Urolithin A treatment and the whole-body proteome of wild-type Caenorhabditis elegans

Wild-type (N2) nematodes were raised with or without urolithin A and then lysed whole for proteomics. Urolithin A is a metabolite that gut microbes make from dietary ellagitannins. It induces mitophagy, the selective autophagic removal of mitochondria, and extends lifespan in worms. The study proposes that it acts by releasing calcium from the endoplasmic reticulum, which boosts lysosomal activity and mitochondrial biogenesis.

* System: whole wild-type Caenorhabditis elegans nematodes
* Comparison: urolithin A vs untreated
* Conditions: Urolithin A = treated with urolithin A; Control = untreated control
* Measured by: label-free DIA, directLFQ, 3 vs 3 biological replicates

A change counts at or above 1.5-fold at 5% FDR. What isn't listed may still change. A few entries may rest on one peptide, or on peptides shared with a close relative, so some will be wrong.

Of 4889 proteins tested, 15 were higher and 5 lower in “Urolithin A” than in “Control”.

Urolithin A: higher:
gene,description,fold change,same direction in
lys-7,Lysozyme-like protein 7,3.2-fold,3/3
endu-2,EndoU domain-containing protein,2.9-fold,3/3
cox-6c,Mitochondrial cytochrome c oxidase subunit VIc/VIIs domain-containing protein,2.7-fold,3/3
C05D12.3,EGF-like domain-containing protein,2.6-fold,3/3
CELE_F36A2.7,Cytochrome c oxidase subunit 4,2.5-fold,3/3
ctc-2,Cytochrome c oxidase subunit 2,2.4-fold,3/3
cox-6A,"Cytochrome c oxidase subunit 6A, mitochondrial",2.3-fold,3/3
cox-6b,Cytochrome oxidase c subunit VIb,2.2-fold,3/3
asp-12,Peptidase A1 domain-containing protein,2-fold,3/3
cpr-1,Gut-specific cysteine proteinase,2-fold,3/3
cox-4,Cytochrome c oxidase subunit 4,1.9-fold,3/3
pud-1.2,Up-regulated in Daf-2 domain-containing protein,1.8-fold,3/3
cat-4,GTP cyclohydrolase 1,1.7-fold,3/3
C27B7.9,INSulin related,1.7-fold,3/3
cyp-25a2,Cytochrome P450,1.6-fold,3/3

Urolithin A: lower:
gene,protein,fold change,same direction in
CELE_Y39B6A.1,Histidine-rich glycoprotein-like,2.2-fold,3/3
ule-4,UPF0375 protein ule-4,2-fold,3/3
CELE_H17B01.2,Collagen alpha-5(IV) chain,1.7-fold,3/3
ugt-62,UDP-glucuronosyltransferase,1.7-fold,3/3
ugt-61,UDP-glucuronosyltransferase,1.6-fold,3/3

Several cytochrome c oxidase subunits are among the strongest increases (cox-6c, ctc-2, cox-6A, cox-6b, cox-4 and an F36A2.7 isoform), which points to a build-up of respiratory complex IV. Lysosomal and intestinal hydrolases such as the aspartyl protease asp-12, the cysteine protease cpr-1 and the lysozyme lys-7 also rise. Because whole animals were measured, some changes may reflect shifts between tissues such as intestine and muscle rather than changes within single cells.